# Protein abundance in untreated human melanoma cells [1-200 of 7435]

Cultured human melanoma cells were grown without cytokines, then lysed and digested whole for label-free proteomics. This untreated lysate was the baseline in a study of how the ribosomal P-stalk, a ribosome protuberance built from proteins P0, P1 and P2, shapes MHC class I antigen presentation.

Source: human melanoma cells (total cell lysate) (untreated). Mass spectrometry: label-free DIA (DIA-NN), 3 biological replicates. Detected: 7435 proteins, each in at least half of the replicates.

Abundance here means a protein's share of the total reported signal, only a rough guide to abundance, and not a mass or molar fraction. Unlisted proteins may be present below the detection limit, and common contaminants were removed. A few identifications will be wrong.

1. GAPDH — 4%
2. POTEI/ACTB/ACTG1/… — 3.8%
3. ACTB/ACTG1 — 1.9%
4. MIF — 1.5%
5. HSPA8 — 1.4%
6. PPIA — 1.2%
7. HSP90AB1 — 1.1%
8. PKM — 1.1%
9. ENO1 — 1%
10. TUBA4A/TUBA3E/TUBA1C/… — 0.99%
11. LDHB — 0.99%
12. EEF1A1 — 0.89%
13. LDHA — 0.78%
14. VIM — 0.64%
15. TUBB4A/TUBB/TUBB4B/… — 0.62%
16. PFN1 — 0.62%
17. ALDOA — 0.56%
18. PRDX1 — 0.54%
19. VAT1 — 0.53%
20. HSP90B1 — 0.52%
21. YWHAZ — 0.46%
22. RPS27A/UBA52 — 0.45%
23. HSP90AA1 — 0.44%
24. EEF2 — 0.43%
25. GPNMB — 0.42%
26. TUBA3E/TUBA1C — 0.41%
27. TPI1 — 0.41%
28. TKT — 0.38%
29. LGALS3 — 0.38%
30. HSPA5 — 0.35%
31. FASN — 0.35%
32. TUBB — 0.34%
33. PMEL — 0.32%
34. RAN — 0.32%
35. EEF1G — 0.31%
36. PSAP — 0.3%
37. NQO1 — 0.29%
38. TALDO1 — 0.28%
39. CFL1 — 0.28%
40. PGK1 — 0.27%
41. NME1 — 0.27%
42. CALU — 0.27%
43. PRDX6 — 0.27%
44. PARK7 — 0.26%
45. LGALS1 — 0.24%
46. GSN — 0.24%
47. CALM1/CALM2/CALM3 — 0.24%
48. CTSD — 0.23%
49. SPTAN1 — 0.22%
50. TRIM28 — 0.22%
51. FKBP1A — 0.22%
52. PAFAH1B1 — 0.22%
53. PA2G4 — 0.22%
54. EIF4A1 — 0.22%
55. ACTN4 — 0.21%
56. GSTP1 — 0.21%
57. GPI — 0.21%
58. SERPINE2 — 0.21%
59. CLIC1 — 0.2%
60. PCNA — 0.2%
61. NME2P1/NME2 — 0.2%
62. XRCC6 — 0.2%
63. S100A6 — 0.2%
64. PPIB — 0.19%
65. MDH1 — 0.19%
66. ACTG2/ACTA1 — 0.18%
67. PDIA3 — 0.18%
68. CCT8 — 0.18%
69. XRCC5 — 0.18%
70. ASAH1 — 0.17%
71. SERPINH1 — 0.17%
72. RPS9 — 0.17%
73. GANAB — 0.17%
74. PSME3 — 0.17%
75. TXNDC5 — 0.17%
76. PCBP3/PCBP1/PCBP2 — 0.17%
77. PSMA1 — 0.17%
78. PTGES3 — 0.17%
79. NCL — 0.16%
80. CBR1 — 0.16%
81. HNRNPK — 0.16%
82. ARHGDIA — 0.16%
83. CALR — 0.16%
84. EIF5A — 0.16%
85. ST13 — 0.16%
86. HINT1 — 0.16%
87. HSPA1A/HSPA1B — 0.16%
88. RPS15A — 0.15%
89. DSTN — 0.15%
90. HSPB1 — 0.15%
91. S100A4 — 0.15%
92. RPS8 — 0.15%
93. PRKDC — 0.15%
94. CCT4 — 0.15%
95. MYL6 — 0.15%
96. MYH9 — 0.14%
97. HNRNPD — 0.14%
98. HSPE1 — 0.14%
99. RPL27A — 0.14%
100. RPS3 — 0.14%
101. ACLY — 0.14%
102. H2BC11/H2BC5/H2BC4/… — 0.14%
103. MSN — 0.14%
104. YWHAG — 0.14%
105. RHOC/RHOA — 0.14%
106. STIP1 — 0.14%
107. SOD1 — 0.14%
108. CTSB — 0.13%
109. RPS7 — 0.13%
110. PDIA4 — 0.13%
111. AHCY — 0.13%
112. FABP5 — 0.13%
113. FAU — 0.13%
114. CLTC — 0.13%
115. SET — 0.13%
116. MDH2 — 0.13%
117. ANXA5 — 0.13%
118. RACK1 — 0.12%
119. PHGDH — 0.12%
120. EEF1B2 — 0.12%
121. SUMO3/SUMO2 — 0.12%
122. PRMT1 — 0.12%
123. RPS26 — 0.12%
124. RPS14 — 0.12%
125. NAMPT — 0.12%
126. HSPA4 — 0.12%
127. PSMA6 — 0.12%
128. PGD — 0.12%
129. CCT7 — 0.12%
130. EEF1D — 0.11%
131. ABCF1 — 0.11%
132. PSMB7 — 0.11%
133. NES — 0.11%
134. RPS21 — 0.11%
135. P4HB — 0.11%
136. RPS13 — 0.11%
137. RPS25 — 0.11%
138. TPT1 — 0.11%
139. RAB7A — 0.11%
140. PTMA — 0.11%
141. GSTO1 — 0.11%
142. RPS3A — 0.1%
143. HEXB — 0.1%
144. NUTF2 — 0.1%
145. RPL6 — 0.1%
146. NPM1 — 0.1%
147. PAICS — 0.1%
148. UBE2N — 0.1%
149. RPSA — 0.1%
150. TXN — 0.1%
151. PSMB1 — 0.1%
152. CCT3 — 0.099%
153. PSMD14 — 0.099%
154. TUFM — 0.099%
155. HSPA1L — 0.099%
156. CAPZB — 0.098%
157. PSMA7 — 0.098%
158. PSMB6 — 0.097%
159. SND1 — 0.097%
160. PSMA4 — 0.097%
161. RPL12 — 0.097%
162. ERP29 — 0.096%
163. HNRNPU — 0.095%
164. PCBP1 — 0.095%
165. NASP — 0.095%
166. NARS1 — 0.095%
167. TUBA1C — 0.094%
168. PRDX5 — 0.094%
169. FLNA — 0.094%
170. YWHAE — 0.093%
171. RAD23B — 0.093%
172. HSPD1 — 0.092%
173. CCT5 — 0.092%
174. PARP1 — 0.092%
175. RNH1 — 0.092%
176. TAGLN2 — 0.092%
177. GNS — 0.091%
178. RPS6 — 0.091%
179. RPS16 — 0.091%
180. MTPN — 0.09%
181. RPS4X — 0.089%
182. H2AX/H2AC21 — 0.089%
183. IMPDH2 — 0.088%
184. G6PD — 0.088%
185. PEBP1 — 0.087%
186. PTMS — 0.086%
187. AKR1B1 — 0.086%
188. CSTB — 0.086%
189. RPS4Y1/RPS4X — 0.086%
190. FABP7 — 0.086%
191. HNRNPA2B1 — 0.085%
192. SDCBP — 0.085%
193. PABPC1 — 0.083%
194. SUMO1 — 0.083%
195. GLO1 — 0.083%
196. AARS1 — 0.081%
197. KPNB1 — 0.081%
198. KHSRP — 0.081%
199. UBE2M — 0.081%
200. ANP32A — 0.08%

Glycolytic enzymes, cytoskeletal proteins, translation elongation factors and chaperones dominate the top of the list, as expected for a whole-cell lysate. The melanocyte-lineage glycoproteins PMEL and GPNMB rank among the most abundant proteins, which fits the melanoma origin of the cells.